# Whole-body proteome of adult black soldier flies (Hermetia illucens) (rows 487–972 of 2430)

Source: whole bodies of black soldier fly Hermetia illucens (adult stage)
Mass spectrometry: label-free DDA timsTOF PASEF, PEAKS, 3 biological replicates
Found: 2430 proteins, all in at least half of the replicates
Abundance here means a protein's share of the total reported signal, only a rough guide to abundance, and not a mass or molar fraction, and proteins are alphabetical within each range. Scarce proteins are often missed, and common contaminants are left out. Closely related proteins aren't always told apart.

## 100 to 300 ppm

| gene or accession | description |
| --- | --- |
| XP_037905047.1 | unconventional myosin IC isoform X2 |
| XP_037905565.1 | 39S ribosomal protein L2 mitochondrial |
| XP_037905718.1 | 85/88 kDa calcium-independent phospholipase A2 isoform X2 |
| XP_037905857.1 | ER membrane protein complex subunit 8/9 homolog |
| XP_037905974.1 | cytosol aminopeptidase-like |
| XP_037906065.1 | ATP-binding cassette sub-family B member 7 mitochondrial isoform X2 |
| XP_037906302.1 | uncharacterized protein LOC119648605 |
| XP_037906533.1 | peroxiredoxin-6-like |
| XP_037906569.1 | ankyrin repeat and MYND domain-containing protein 2 |
| XP_037908876.1 | titin isoform X3 |
| XP_037909762.1 | mitochondrial uncoupling protein 4 isoform X2 |
| XP_037909924.1 | adenylosuccinate synthetase isoform X1 |
| XP_037910696.1 | small nuclear ribonucleoprotein-associated protein B |
| XP_037911096.1 | ATP synthase mitochondrial F1 complex assembly factor 1 |
| XP_037911432.1 | cytoplasmic FMR1-interacting protein |
| XP_037912056.1 | ADP ATP carrier protein |
| XP_037913075.1 | uncharacterized protein LOC119652820 |
| XP_037913107.1 | enolase |
| XP_037913250.1 | enteropeptidase-like |
| XP_037913607.1 | obscurin |
| XP_037914213.1 | TP53-binding protein 1-like |
| XP_037914462.1 | probable citrate synthase 2 mitochondrial |
| XP_037915075.1 | defensin-A-like |
| XP_037916349.1 | phosphoserine phosphatase isoform X2 |
| XP_037916496.1 | mitochondrial 2-oxodicarboxylate carrier |
| XP_037917882.1 | aminoacyl tRNA synthase complex-interacting multifunctional protein 1 |
| XP_037919193.1 | transferrin |
| XP_037919531.1 | alanyl-tRNA editing protein Aarsd1-B |
| XP_037920543.1 | transmembrane protein 177 |
| XP_037922822.1 | uncharacterized protein LOC119659009 |
| XP_037923476.1 | pyruvate dehydrogenase (acetyl-transferring) kinase mitochondrial isoform X1 |
| XP_037924569.1 | alpha-1 3/1 6-mannosyltransferase ALG2 |
| XP_037924655.1 | eukaryotic translation initiation factor 3 subunit J |
| XP_037924813.1 | phosphatidate phosphatase LPIN3 isoform X4 |
| XP_037925125.1 | uncharacterized protein LOC119660557 |
| XP_037926714.1 | striatin-3 |

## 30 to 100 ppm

| id | protein name |
| --- | --- |
| XP_037902789.1 | nucleoporin seh1 |
| XP_037902827.1 | uncharacterized protein LOC119646421 |
| XP_037903231.1 | glia maturation factor beta |
| XP_037903292.1 | syntaxin-5 |
| XP_037903816.1 | protein peste-like |
| XP_037904016.1 | scavenger receptor class B member 1 isoform X2 |
| XP_037904286.1 | heat shock protein 83 |
| XP_037904386.1 | calphotin-like |
| XP_037904498.1 | paramyosin long form isoform X1 |
| XP_037904499.1 | paramyosin short form isoform X2 |
| XP_037904592.1 | alanine--glyoxylate aminotransferase 2 mitochondrial |
| XP_037904731.1 | choline-phosphate cytidylyltransferase A isoform X2 |
| XP_037904808.1 | uncharacterized protein LOC119647761 |
| XP_037905523.1 | 39S ribosomal protein L50 mitochondrial |
| XP_037905777.1 | glutathione S-transferase 1-like |
| XP_037905801.1 | neurotactin |
| XP_037906038.1 | cytochrome c1 heme protein mitochondrial |
| XP_037906041.1 | ATP synthase subunit b mitochondrial isoform X1 |
| XP_037906063.1 | RNA-binding protein spenito |
| XP_037906323.1 | uncharacterized protein LOC119648625 |
| XP_037906342.1 | nuclear valosin-containing protein-like isoform X2 |
| XP_037906461.1 | pantothenate kinase 3 isoform X3 |
| XP_037906641.1 | sodium-coupled monocarboxylate transporter 2 |
| XP_037906659.1 | endocuticle structural protein SgAbd-6-like |
| XP_037906693.1 | G protein alpha i subunit |
| XP_037907410.1 | NADH dehydrogenase [ubiquinone] 1 alpha subcomplex subunit 9 mitochondrial |
| XP_037907561.1 | uncharacterized protein LOC119649474 |
| XP_037907783.1 | ATP-dependent RNA helicase dbp2-like |
| XP_037907941.1 | 3-oxoacyl-[acyl-carrier-protein] reductase FabG-like |
| XP_037908189.1 | intracellular protein transport protein USO1 isoform X2 |
| XP_037908286.1 | gram-negative bacteria-binding protein 3-like |
| XP_037908449.1 | aldo-keto reductase family 1 member B1-like |
| XP_037908558.1 | TBC1 domain family member 15 |
| XP_037908596.1 | endocuticle structural protein SgAbd-6-like |
| XP_037908760.1 | glucose transporter type 1 isoform X4 |
| XP_037908819.1 | protein phosphatase 1 regulatory subunit 12C isoform X9 |
| XP_037908906.1 | probable Ufm1-specific protease 2 |
| XP_037909144.1 | monocarboxylate transporter 13 |
| XP_037909228.1 | protein still life isoform SIF type 1 |
| XP_037909391.1 | phosphoglycerate mutase 2 |
| XP_037909555.1 | pyruvate kinase-like isoform X1 |
| XP_037909611.1 | sodium/potassium-transporting ATPase subunit beta-2 isoform X2 |
| XP_037909817.1 | trifunctional enzyme subunit alpha mitochondrial isoform X1 |
| XP_037909894.1 | prefoldin subunit 1 |
| XP_037910244.1 | protein ref(2)P |
| XP_037910402.1 | trans-1 2-dihydrobenzene-1 2-diol dehydrogenase-like |
| XP_037910627.1 | ethanolamine-phosphate cytidylyltransferase isoform X2 |
| XP_037910703.1 | phosphatidylglycerophosphatase and protein-tyrosine phosphatase 1 |
| XP_037910903.1 | mitochondrial-processing peptidase subunit beta |
| XP_037910934.1 | probable cytochrome P450 6a20 |
| XP_037910970.1 | sarcoplasmic calcium-binding protein alpha-B and -A chains |
| XP_037911144.1 | general odorant-binding protein 99a-like |
| XP_037911603.1 | cysteine and histidine-rich domain-containing protein |
| XP_037911996.1 | uncharacterized protein LOC119652128 |
| XP_037912146.1 | PDZ domain-containing protein GIPC3 |
| XP_037912154.1 | signal transducer and transcription activator isoform X5 |
| XP_037912402.1 | homer protein homolog 2 |
| XP_037912473.1 | trithorax group protein osa |
| XP_037912824.1 | protein NDUFAF4 homolog |
| XP_037912992.1 | larval cuticle protein A2B-like isoform X2 |
| XP_037913133.1 | retinol dehydrogenase 14 |
| XP_037913281.1 | nucleoside diphosphate-linked moiety X motif 19 |
| XP_037913308.1 | NAD(P)H-hydrate epimerase |
| XP_037913423.1 | phosphopantothenate--cysteine ligase |
| XP_037913649.1 | eukaryotic translation elongation factor 2 |
| XP_037913696.1 | nesprin-1 isoform X7 |
| XP_037913832.1 | glutamate-rich WD repeat-containing protein 1 |
| XP_037914227.1 | uncharacterized protein LOC119653571 |
| XP_037914283.1 | fumarate hydratase mitochondrial-like isoform X3 |
| XP_037914522.1 | 26S proteasome non-ATPase regulatory subunit 5 |
| XP_037914558.1 | transport and Golgi organization protein 2 |
| XP_037914587.1 | pyruvate dehydrogenase E1 component subunit alpha mitochondrial-like isoform X1 |
| XP_037914594.1 | alpha-ketoglutarate-dependent dioxygenase alkB homolog 7 mitochondrial |
| XP_037915001.1 | uncharacterized protein LOC119653917 |
| XP_037915369.1 | cytochrome c oxidase assembly protein COX15 homolog |
| XP_037915503.1 | heat shock protein 60A |
| XP_037915531.1 | calcyclin-binding protein |
| XP_037915612.1 | glycerol-3-phosphate dehydrogenase mitochondrial isoform X1 |
| XP_037915754.1 | cytochrome P450 4d2-like |
| XP_037915768.1 | probable isocitrate dehydrogenase |
| XP_037915897.1 | bolA-like protein 2 |
| XP_037915921.1 | uncharacterized protein LOC119654548 |
| XP_037916163.1 | serine/arginine-rich splicing factor 2 |
| XP_037916287.1 | probable cytochrome P450 6g2 |
| XP_037916552.1 | actin-5 muscle-specific |
| XP_037917190.1 | protein ABHD11 |
| XP_037917200.1 | major facilitator superfamily domain-containing protein 6 |
| XP_037917209.1 | senecionine N-oxygenase-like |
| XP_037917415.1 | juvenile hormone epoxide hydrolase 1-like isoform X1 |
| XP_037917449.1 | dehydrogenase/reductase SDR family member on chromosome X |
| XP_037917493.1 | voltage-dependent anion-selective channel |
| XP_037917557.1 | leucine-rich PPR motif-containing protein mitochondrial |
| XP_037917586.1 | UDP-glucosyltransferase 2-like |
| XP_037917748.1 | COX assembly mitochondrial protein homolog |
| XP_037917813.1 | cytochrome P450 4d2-like |
| XP_037917856.1 | succinate dehydrogenase [ubiquinone] flavoprotein subunit mitochondrial |
| XP_037918294.1 | cathepsin L-like |
| XP_037918719.1 | xanthine dehydrogenase |
| XP_037918768.1 | probable cytochrome P450 4d14 |
| XP_037918780.1 | hepatocyte growth factor-regulated tyrosine kinase substrate isoform X1 |
| XP_037918882.1 | UNC93-like protein |
| XP_037919082.1 | triosephosphate isomerase |
| XP_037919180.1 | endoplasmic reticulum resident protein 44 isoform X3 |
| XP_037919242.1 | stromal interaction molecule homolog isoform X3 |
| XP_037919328.1 | eye-specific diacylglycerol kinase |
| XP_037919718.1 | NADH-ubiquinone oxidoreductase 75 kDa subunit mitochondrial |
| XP_037919870.1 | ras-related C3 botulinum toxin substrate 1 |
| XP_037920065.1 | ADP-ribosylation factor-like protein 6-interacting protein 1 |
| XP_037920138.1 | N-sulphoglucosamine sulphohydrolase |
| XP_037920318.1 | actin-87E |
| XP_037920457.1 | ras-related protein Rab-39B |
| XP_037920911.1 | uncharacterized protein LOC119657857 isoform X2 |
| XP_037920992.1 | uncharacterized protein LOC119657904 |
| XP_037921039.1 | isocitrate dehydrogenase |
| XP_037921099.1 | armadillo segment polarity protein isoform X2 |
| XP_037921140.1 | uncharacterized protein LOC119657994 |
| XP_037921189.1 | steroid receptor RNA activator 1 |
| XP_037921521.1 | thioredoxin reductase 1 mitochondrial-like isoform X2 |
| XP_037921634.1 | glutathione S-transferase E14 |
| XP_037921783.1 | telomere length regulation protein TEL2 homolog isoform X3 |
| XP_037921806.1 | aminopeptidase N-like isoform X2 |
| XP_037921942.1 | ataxin-2 homolog isoform X2 |
| XP_037921971.1 | E3 ubiquitin-protein ligase RNF13 |
| XP_037922214.1 | rhodopsin-like |
| XP_037922253.1 | dynactin subunit 3 |
| XP_037922455.1 | c-Myc-binding protein |
| XP_037922522.1 | ubiquitin-conjugating enzyme E2-17 kDa |
| XP_037922684.1 | iron-sulfur cluster assembly scaffold protein IscU |
| XP_037922941.1 | 3-ketoacyl-CoA thiolase mitochondrial |
| XP_037922946.1 | sorbitol dehydrogenase-like isoform X1 |
| XP_037922981.1 | SUMO-activating enzyme subunit 1 |
| XP_037923106.1 | scaffold attachment factor B1 isoform X2 |
| XP_037923469.1 | fatty acid synthase |
| XP_037923696.1 | glycine-rich cell wall structural protein |
| XP_037923698.1 | uncharacterized protein LOC119659601 isoform X2 |
| XP_037924150.1 | protein FAM114A2 |
| XP_037924239.1 | TBC1 domain family member 1 isoform X3 |
| XP_037924430.1 | uncharacterized protein LOC119660112 |
| XP_037924530.1 | arrestin domain-containing protein 3-like |
| XP_037924634.1 | ATP synthase subunit O mitochondrial |
| XP_037924679.1 | dnaJ homolog subfamily C member 30 mitochondrial |
| XP_037924916.1 | malate dehydrogenase mitochondrial |
| XP_037924949.1 | hillarin isoform X2 |
| XP_037925066.1 | fructose-bisphosphate aldolase isoform X1 |
| XP_037925442.1 | phosphate carrier protein mitochondrial |
| XP_037925610.1 | 39S ribosomal protein L21 mitochondrial |
| XP_037925761.1 | inactivation-no-after-potential D protein |
| XP_037926268.1 | esterase B1-like |
| XP_037926426.1 | endoplasmic reticulum junction formation protein lunapark-B |
| XP_037926460.1 | uncharacterized protein LOC119661271 isoform X1 |
| XP_037926596.1 | 28S ribosomal protein S21 mitochondrial |
| XP_037926659.1 | coiled-coil-helix-coiled-coil-helix domain-containing protein 1 |
| XP_037926823.1 | putative peptidyl-prolyl cis-trans isomerase dodo |
| XP_037926872.1 | aspartate--tRNA ligase mitochondrial isoform X2 |
| XP_037927021.1 | CD109 antigen |

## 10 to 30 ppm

| gene or accession | protein |
| --- | --- |
| XP_037902495.1 | phenoloxidase 2 |
| XP_037902899.1 | elongation factor Tu-like |
| XP_037902936.1 | 60S ribosomal protein L13 |
| XP_037903117.1 | esterase AAEL000016 |
| XP_037903373.1 | farnesol dehydrogenase-like |
| XP_037903425.1 | 6-phosphogluconate dehydrogenase decarboxylating |
| XP_037903452.1 | NADH dehydrogenase [ubiquinone] iron-sulfur protein 6 mitochondrial |
| XP_037903759.1 | NADH dehydrogenase [ubiquinone] 1 subunit C2 |
| XP_037903840.1 | non-specific lipid-transfer protein |
| XP_037903870.1 | lipase member H-A-like isoform X2 |
| XP_037903873.1 | lipase member I-like |
| XP_037903889.1 | pancreatic triacylglycerol lipase-like |
| XP_037904062.1 | mitochondrial import receptor subunit TOM7 homolog |
| XP_037904392.1 | spectrin beta chain non-erythrocytic 1 isoform X5 |
| XP_037904566.1 | staphylococcal nuclease domain-containing protein 1 |
| XP_037904588.1 | programmed cell death protein 5 |
| XP_037904668.1 | failed axon connections isoform X2 |
| XP_037904952.1 | cuticle protein 21-like |
| XP_037904967.1 | UTP--glucose-1-phosphate uridylyltransferase isoform X1 |
| XP_037904976.1 | chondroitin proteoglycan-2-like |
| XP_037905134.1 | delta-1-pyrroline-5-carboxylate synthase |
| XP_037905606.1 | isocitrate dehydrogenase |
| XP_037905663.1 | ras-related and estrogen-regulated growth inhibitor |
| XP_037905715.1 | uncharacterized protein LOC119648195 |
| XP_037905853.1 | cuticle protein-like |
| XP_037906027.1 | protein GDAP2 homolog isoform X2 |
| XP_037906043.1 | short/branched chain specific acyl-CoA dehydrogenase mitochondrial |
| XP_037906311.1 | peroxisomal multifunctional enzyme type 2 |
| XP_037906324.1 | uncharacterized protein LOC119648626 |
| XP_037906488.1 | unconventional myosin-Va isoform X1 |
| XP_037907040.1 | uncharacterized protein LOC119649100 isoform X2 |
| XP_037907058.1 | superoxide dismutase |
| XP_037907222.1 | phosphoglucomutase |
| XP_037907235.1 | hemicentin-1-like isoform X2 |
| XP_037907406.1 | uncharacterized protein LOC119649364 |
| XP_037907451.1 | 60S ribosomal protein L8 |
| XP_037907554.1 | succinate--CoA ligase |
| XP_037907644.1 | retinin-like |
| XP_037907698.1 | trafficking protein particle complex subunit 3-like isoform X2 |
| XP_037907709.1 | laminin subunit alpha |
| XP_037907720.1 | retinin-like |
| XP_037907781.1 | spectrin alpha chain isoform X3 |
| XP_037907875.1 | flightin isoform X2 |
| XP_037908347.1 | catalase isoform X2 |
| XP_037908492.1 | cuticle protein 8-like |
| XP_037908493.1 | cytochrome b-c1 complex subunit 8 |
| XP_037908591.1 | 40S ribosomal protein S12 |
| XP_037908594.1 | NADH dehydrogenase [ubiquinone] iron-sulfur protein 3 mitochondrial |
| XP_037908845.1 | aspartate aminotransferase cytoplasmic |
| XP_037908862.1 | glutamate synthase |
| XP_037908955.1 | multidrug resistance protein homolog 49-like isoform X2 |
| XP_037909173.1 | actin-interacting protein 1 isoform X2 |
| XP_037909401.1 | uncharacterized protein LOC119650607 |
| XP_037909467.1 | eukaryotic initiation factor 4A |
| XP_037909779.1 | cytochrome c oxidase subunit NDUFA4 |
| XP_037909865.1 | V-type proton ATPase subunit B |
| XP_037910084.1 | fructose-1 6-bisphosphatase 1 isoform X1 |
| XP_037910145.1 | glutathione S-transferase 1-like |
| XP_037910391.1 | filamin-A isoform X1 |
| XP_037910511.1 | very long-chain specific acyl-CoA dehydrogenase mitochondrial |
| XP_037910538.1 | solute carrier family 12 member 9 |
| XP_037910602.1 | NADP-dependent malic enzyme |
| XP_037910791.1 | fatty-acid amide hydrolase 2-like |
| XP_037910923.1 | NADP-dependent malic enzyme isoform X1 |
| XP_037911014.1 | elongation factor 1-gamma |
| XP_037911214.1 | 60S ribosomal protein L5 |
| XP_037911269.1 | titin isoform X3 |
| XP_037911729.1 | 39S ribosomal protein L11 mitochondrial |
| XP_037911845.1 | cytochrome c oxidase subunit 4 isoform 1 mitochondrial |
| XP_037911888.1 | ATPase inhibitor A mitochondrial |
| XP_037912208.1 | pyruvate dehydrogenase E1 component subunit beta mitochondrial |
| XP_037912248.1 | protein l(2)37Cc |
| XP_037912301.1 | RING finger protein 17-like isoform X2 |
| XP_037912386.1 | chymotrypsin-1-like |
| XP_037912664.1 | cuticle protein 18.7 |
| XP_037912696.1 | glycogen debranching enzyme isoform X2 |
| XP_037912964.1 | NADH dehydrogenase [ubiquinone] 1 beta subcomplex subunit 9-like |
| XP_037912980.1 | cuticle protein 19.8-like |
| XP_037913004.1 | larval cuticle protein A2B-like |
| XP_037913078.1 | cytochrome c oxidase subunit 5B mitochondrial-like |
| XP_037913171.1 | ran GTPase-activating protein |
| XP_037913188.1 | adenylate kinase isoenzyme 1 isoform X3 |
| XP_037913251.1 | complex I intermediate-associated protein 30 mitochondrial |
| XP_037913368.1 | protein disulfide-isomerase A3 |
| XP_037913506.1 | uncharacterized protein LOC119653085 |
| XP_037913560.1 | peroxisomal multifunctional enzyme type 2-like |
| XP_037913713.1 | profilin |
| XP_037913868.1 | 60S ribosomal protein L22 |
| XP_037913905.1 | V-type proton ATPase catalytic subunit A |
| XP_037913940.1 | 60S acidic ribosomal protein P2 |
| XP_037914046.1 | splicing factor U2AF 50 kDa subunit |
| XP_037914284.1 | actin indirect flight muscle |
| XP_037914292.1 | embryonic protein DC-8 isoform X3 |
| XP_037914566.1 | hydroxyacyl-coenzyme A dehydrogenase mitochondrial-like |
| XP_037914681.1 | protein argonaute-2 isoform X6 |
| XP_037914763.1 | reticulon-1-A isoform X6 |
| XP_037915098.1 | vitamin K-dependent protein C-like |
| XP_037915175.1 | acetyl-CoA carboxylase isoform X2 |
| XP_037915262.1 | proline dehydrogenase 1 mitochondrial isoform X3 |
| XP_037915798.1 | 40S ribosomal protein S18 |
| XP_037915889.1 | aarF domain-containing kinase 1 |
| XP_037916414.1 | 40S ribosomal protein S11 |
| XP_037916802.1 | NADH dehydrogenase [ubiquinone] 1 beta subcomplex subunit 8 mitochondrial |
| XP_037916923.1 | protein hu-li tai shao isoform X1 |
| XP_037917165.1 | trifunctional enzyme subunit beta mitochondrial |
| XP_037917237.1 | calmodulin |
| XP_037917290.1 | translationally-controlled tumor protein homolog |
| XP_037917569.1 | superoxide dismutase |
| XP_037917598.1 | protein 4.1 homolog isoform X2 |
| XP_037917650.1 | probable tRNA N6-adenosine threonylcarbamoyltransferase mitochondrial |
| XP_037918211.1 | general odorant-binding protein 99a-like isoform X2 |
| XP_037918292.1 | alpha-actinin sarcomeric isoform X3 |
| XP_037918300.1 | cytochrome P450 4d2-like |
| XP_037918414.1 | uncharacterized protein LOC119656151 |
| XP_037918658.1 | ubiquitin-like modifier-activating enzyme 1 |
| XP_037919133.1 | tubulin-specific chaperone D |
| XP_037919363.1 | calcium-binding mitochondrial carrier protein Aralar1 isoform X4 |
| XP_037919642.1 | 28S ribosomal protein S15 mitochondrial |
| XP_037919848.1 | NADH dehydrogenase [ubiquinone] 1 beta subcomplex subunit 10 |
| XP_037919869.1 | chitin deacetylase 1 |
| XP_037920363.1 | translocon-associated protein subunit alpha |
| XP_037920414.1 | vitellogenin-2-like |
| XP_037920435.1 | NADPH--cytochrome P450 reductase |
| XP_037920468.1 | uncharacterized protein DDB_G0271670 |
| XP_037920621.1 | 60S ribosomal protein L7a |
| XP_037920629.1 | protein stoned-B |
| XP_037920680.1 | protein ovarian tumor locus-like |
| XP_037920845.1 | uncharacterized protein LOC119657810 |
| XP_037920893.1 | pro-resilin-like |
| XP_037921435.1 | moesin/ezrin/radixin homolog 1 |
| XP_037921579.1 | fasciclin-1 isoform X9 |
| XP_037922174.1 | cytochrome b-c1 complex subunit 6 mitochondrial |
| XP_037922244.1 | tropomyosin-2 isoform X2 |
| XP_037922360.1 | electron transfer flavoprotein-ubiquinone oxidoreductase mitochondrial |
| XP_037922392.1 | dihydrolipoyllysine-residue succinyltransferase component of 2-oxoglutarate dehydrogenase complex mitochondrial |
| XP_037922993.1 | serine/threonine-protein phosphatase 2A 56 kDa regulatory subunit gamma isoform isoform X6 |
| XP_037923038.1 | NADH-ubiquinone oxidoreductase subunit 8 |
| XP_037923040.1 | endoplasmin |
| XP_037923242.1 | lysosomal aspartic protease-like |
| XP_037923410.1 | 40S ribosomal protein S8 |
| XP_037923508.1 | hydroxysteroid dehydrogenase-like protein 2 |
| XP_037923511.1 | serpin B4-like isoform X3 |
| XP_037923587.1 | src substrate cortactin |
| XP_037923605.1 | sorbitol dehydrogenase-like |
| XP_037923667.1 | NADH-ubiquinone oxidoreductase 49 kDa subunit |
| XP_037923857.1 | unconventional myosin-XVIIIa isoform X4 |
| XP_037924124.1 | NADH dehydrogenase [ubiquinone] iron-sulfur protein 4 mitochondrial |
| XP_037924127.1 | probable fatty acid-binding protein |
| XP_037924139.1 | troponin C isoform X4 |
| XP_037924200.1 | peroxiredoxin-5 mitochondrial |
| XP_037924258.1 | dephospho-CoA kinase |
| XP_037924302.1 | 60S ribosomal protein L32 |
| XP_037924448.1 | elongation factor 1-alpha 2 |
| XP_037924458.1 | protein lethal(2)essential for life |
| XP_037925563.1 | chitinase-like protein Idgf4 |
| XP_037925809.1 | uncharacterized protein LOC119660915 isoform X3 |
| XP_037926094.1 | inositol 1 4 5-trisphosphate receptor isoform X3 |
| XP_037926346.1 | adult cuticle protein 1-like |
| XP_037926375.1 | uncharacterized protein LOC119661223 |
| XP_037926376.1 | adult cuticle protein 1-like isoform X1 |
| XP_037926377.1 | uncharacterized protein LOC119661224 isoform X2 |
| XP_037926448.1 | succinate dehydrogenase [ubiquinone] iron-sulfur subunit mitochondrial |
| XP_037926485.1 | translation machinery-associated protein 7 homolog |
| XP_037926527.1 | adult cuticle protein 1-like |
| XP_037926977.1 | cytochrome c oxidase subunit 6B2 |
| XP_037927009.1 | ribonuclease Oy |

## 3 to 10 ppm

| id | name |
| --- | --- |
| XP_037902830.1 | ATP synthase membrane subunit DAPIT mitochondrial |
| XP_037902927.1 | 39S ribosomal protein L4 mitochondrial |
| XP_037903121.1 | uncharacterized protein LOC119646664 isoform X2 |
| XP_037903247.1 | glutathione S-transferase 1-like |
| XP_037903434.1 | endocuticle structural glycoprotein ABD-4 |
| XP_037903866.1 | 40S ribosomal protein S24 |
| XP_037903961.1 | GTP-binding nuclear protein Ran |
| XP_037904047.1 | WD repeat-containing protein 7 isoform X3 |
| XP_037904651.1 | adenylyl cyclase-associated protein 1 isoform X3 |
| XP_037904735.1 | NADH dehydrogenase [ubiquinone] 1 beta subcomplex subunit 5 mitochondrial |
| XP_037905443.1 | phosphate carrier protein mitochondrial |
| XP_037905767.1 | 60S ribosomal protein L18 |
| XP_037905787.1 | talin-2 isoform X1 |
| XP_037905844.1 | proliferation-associated protein 2G4 |
| XP_037905862.1 | adult cuticle protein 1-like |
| XP_037905875.1 | myophilin |
| XP_037905930.1 | cuticle protein 12.5-like |
| XP_037906384.1 | NADH dehydrogenase [ubiquinone] 1 alpha subcomplex subunit 5 |
| XP_037906613.1 | digestive cysteine proteinase 1-like |
| XP_037906720.1 | L-lactate dehydrogenase |
| XP_037907065.1 | heat shock protein 27-like |
| XP_037907620.1 | ribose-phosphate pyrophosphokinase 1 isoform X3 |
| XP_037907727.1 | larval cuticle protein A3A-like |
| XP_037907834.1 | glutactin-like |
| XP_037907839.1 | phosrestin-1 |
| XP_037907937.1 | troponin C isoform X2 |
| XP_037908208.1 | peroxiredoxin-6-like |
| XP_037908386.1 | 10 kDa heat shock protein mitochondrial |
| XP_037909351.1 | papilin isoform X1 |
| XP_037909384.1 | cytochrome c-type heme lyase |
| XP_037909583.1 | sodium/potassium-transporting ATPase subunit alpha isoform X3 |
| XP_037909639.1 | carnitine O-acetyltransferase-like isoform X2 |
| XP_037910325.1 | cullin-associated NEDD8-dissociated protein 1 |
| XP_037910480.1 | dipeptidyl peptidase 3 |
| XP_037910486.1 | 26S proteasome non-ATPase regulatory subunit 1 |
| XP_037910522.1 | congested-like trachea protein |
| XP_037910701.1 | GTP-binding protein SAR1b |
| XP_037910938.1 | uncharacterized protein LOC119651415 |
| XP_037910954.1 | glutamyl-tRNA(Gln) amidotransferase subunit B mitochondrial |
| XP_037911153.1 | trifunctional purine biosynthetic protein adenosine-3 isoform X2 |
| XP_037911394.1 | prothymosin alpha-A-like |
| XP_037911834.1 | uncharacterized protein LOC119651990 isoform X1 |
| XP_037911988.1 | angiotensin-converting enzyme |
| XP_037911993.1 | protein aubergine |
| XP_037912201.1 | chymotrypsin-like |
| XP_037912369.1 | peroxiredoxin-2 isoform X2 |
| XP_037912586.1 | glutamine synthetase 2 cytoplasmic isoform X2 |
| XP_037912717.1 | neurochondrin homolog |
| XP_037912763.1 | protein CREG1-like |
| XP_037912792.1 | proteasome subunit alpha type-6-like |
| XP_037913003.1 | larval cuticle protein A2B-like |
| XP_037913466.1 | enoyl-CoA delta isomerase 1 mitochondrial |
| XP_037913588.1 | eukaryotic translation initiation factor 3 subunit A |
| XP_037914095.1 | putative aminopeptidase W07G4.4 |
| XP_037914099.1 | 40S ribosomal protein S5 |
| XP_037914146.1 | long-chain-fatty-acid--CoA ligase 4 isoform X2 |
| XP_037914324.1 | phosphoenolpyruvate carboxykinase |
| XP_037914749.1 | T-complex protein 1 subunit theta |
| XP_037914925.1 | protein NipSnap |
| XP_037915524.1 | malonate--CoA ligase ACSF3 mitochondrial |
| XP_037915729.1 | uncharacterized protein LOC119654413 |
| XP_037915735.1 | 60S ribosomal protein L21 |
| XP_037915750.1 | NADH dehydrogenase [ubiquinone] 1 alpha subcomplex subunit 13 |
| XP_037915820.1 | cytosol aminopeptidase-like |
| XP_037915899.1 | 26S proteasome regulatory subunit 6B |
| XP_037915953.1 | microtubule-associated protein futsch isoform X4 |
| XP_037915997.1 | venom serine carboxypeptidase |
| XP_037916193.1 | maltase A3-like |
| XP_037916352.1 | 1 4-alpha-glucan-branching enzyme |
| XP_037916391.1 | ATP synthase subunit e mitochondrial |
| XP_037916424.1 | pupal cuticle protein C1B-like |
| XP_037916560.1 | 60S acidic ribosomal protein P1 |
| XP_037916681.1 | stress-induced-phosphoprotein 1 |
| XP_037916898.1 | probable medium-chain specific acyl-CoA dehydrogenase mitochondrial |
| XP_037916956.1 | serine hydroxymethyltransferase cytosolic |
| XP_037917098.1 | 40S ribosomal protein S6 |
| XP_037917210.1 | uncharacterized protein LOC119655400 |
| XP_037917240.1 | mucin-5AC isoform X3 |
| XP_037917860.1 | general odorant-binding protein 99b-like |
| XP_037918133.1 | general odorant-binding protein 99a-like isoform X1 |
| XP_037918321.1 | general odorant-binding protein 99a-like |
| XP_037918455.1 | programmed cell death 6-interacting protein |
| XP_037918623.1 | eukaryotic translation initiation factor 5A |
| XP_037919159.1 | 40S ribosomal protein S2 |
| XP_037919436.1 | putative acyl-CoA-binding protein isoform X1 |
| XP_037919485.1 | vesicle-fusing ATPase 1-like |
| XP_037919505.1 | ubiquitin carboxyl-terminal hydrolase 45 |
| XP_037919604.1 | ATP-dependent RNA helicase me31b |
| XP_037919726.1 | adult cuticle protein 1-like |
| XP_037919807.1 | uncharacterized protein LOC119657119 |
| XP_037919935.1 | myosin light chain alkali isoform X1 |
| XP_037919936.1 | myosin light chain alkali isoform X2 |
| XP_037920043.1 | cytochrome P450 4g15-like |
| XP_037920289.1 | cytochrome P450 4g1-like |
| XP_037920505.1 | cuticle protein 16.5 |
| XP_037920555.1 | vitellogenin-3-like |
| XP_037920590.1 | uncharacterized protein LOC119657649 isoform X2 |
| XP_037921041.1 | 26S proteasome regulatory subunit 8 |
| XP_037921095.1 | NADH-quinone oxidoreductase subunit B 2 |
| XP_037921103.1 | NADH dehydrogenase [ubiquinone] 1 alpha subcomplex subunit 8 |
| XP_037921121.1 | 40S ribosomal protein S14 |
| XP_037921263.1 | 40S ribosomal protein S10b |
| XP_037921796.1 | probable phosphorylase b kinase regulatory subunit alpha isoform X2 |
| XP_037922215.1 | larval cuticle protein LCP-30-like isoform X2 |
| XP_037922420.1 | C-1-tetrahydrofolate synthase cytoplasmic isoform X2 |
| XP_037922803.1 | 60S ribosomal protein L30 |
| XP_037922819.1 | putative cysteine proteinase CG12163 |
| XP_037922891.1 | 40S ribosomal protein S13 |
| XP_037923107.1 | 40S ribosomal protein S25 |
| XP_037923331.1 | protein CTLA-2-alpha-like |
| XP_037923466.1 | T-complex protein 1 subunit gamma |
| XP_037923480.1 | aspartate--tRNA ligase cytoplasmic |
| XP_037923759.1 | beta-1 3-glucan-binding protein-like |
| XP_037923795.1 | farnesol dehydrogenase-like |
| XP_037923851.1 | peptidyl-prolyl cis-trans isomerase 5 |
| XP_037924161.1 | 60S ribosomal protein L6 |
| XP_037924311.1 | cytosolic non-specific dipeptidase |
| XP_037924589.1 | cuticle protein 21-like |
| XP_037924954.1 | heterogeneous nuclear ribonucleoprotein K isoform X1 |
| XP_037925285.1 | 26S proteasome non-ATPase regulatory subunit 2 |
| XP_037925711.1 | Y-box factor homolog |
| XP_037925712.1 | uncharacterized protein LOC119660873 |
| XP_037926142.1 | ankyrin-3 isoform X1 |
| XP_037926350.1 | uncharacterized protein LOC119661201 isoform X2 |
| XP_037926559.1 | glutamine synthetase 1 mitochondrial-like |
| XP_037926566.1 | alpha alpha-trehalose-phosphate synthase |
| XP_037926574.1 | lipid storage droplets surface-binding protein 1 |
| XP_037926979.1 | uncharacterized protein LOC119661631 isoform X2 |
| XP_037927024.1 | uncharacterized protein LOC119661662 |